**pclaf, PCNA-associated factor, Xenopus laevis**

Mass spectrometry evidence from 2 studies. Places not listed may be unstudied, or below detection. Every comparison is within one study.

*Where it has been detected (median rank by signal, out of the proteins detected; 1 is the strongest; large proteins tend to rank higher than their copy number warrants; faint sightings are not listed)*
* oocytes  #1200 of 5100 (1 study)

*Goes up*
* UV-C irradiated DNA vs untreated DNA, in sperm chromatin re-isolated from Xenopus laevis egg extract: 2.5× (n=4)

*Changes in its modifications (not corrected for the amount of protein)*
* S31 phosphorylation (Q5HZL4): Gwl depletion vs control antibody, 4 h after germinal vesicle breakdown, in progesterone-matured Xenopus laevis oocytes injected with HA-TRIM21 mRNA: quantified only in control GVBD+4h (n=5)
* S36 phosphorylation (Q5HZL4): Gwl depletion vs control antibody, 4 h after germinal vesicle breakdown, in progesterone-matured Xenopus laevis oocytes injected with HA-TRIM21 mRNA: quantified only in control GVBD+4h (n=5)
* T28 phosphorylation (Q5HZL4): Gwl depletion vs control antibody, at germinal vesicle breakdown, in progesterone-matured Xenopus laevis oocytes injected with HA-TRIM21 mRNA: quantified only in control GVBD (n=5)
* T28 phosphorylation (Q5HZL4): Gwl depletion vs control antibody, 4 h after germinal vesicle breakdown, in progesterone-matured Xenopus laevis oocytes injected with HA-TRIM21 mRNA: quantified only in control GVBD+4h (n=5)